== pyrG (CTP synthase) in Bacteroides thetaiotaomicron ==

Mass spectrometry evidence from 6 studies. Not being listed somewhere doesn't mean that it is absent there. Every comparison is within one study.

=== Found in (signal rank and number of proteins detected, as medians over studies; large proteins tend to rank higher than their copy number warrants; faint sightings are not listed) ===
• cultured cells (Bacteroides thetaiotaomicron with Agathobacter rectalis) — no. 210 of 2000 (1 study)
• cultured cells — no. 230 of 1900 (4 studies, 100 to 280)

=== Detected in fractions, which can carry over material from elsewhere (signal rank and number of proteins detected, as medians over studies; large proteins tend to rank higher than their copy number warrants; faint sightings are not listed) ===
• cultured cells, membranes — no. 720 of 3200 (1 study)

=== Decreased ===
• outer membrane vesicles from cultures of Bacteroides thetaiotaomicron VPI-5482 | glucose-6-phosphate dehydrogenase (BT1221) deletion vs wild type | quantified only in wild type (n=5)
• whole cells of Bacteroides thetaiotaomicron VPI-5482 | rokA (glucokinase) deletion vs wild type | 1.6x (n=5)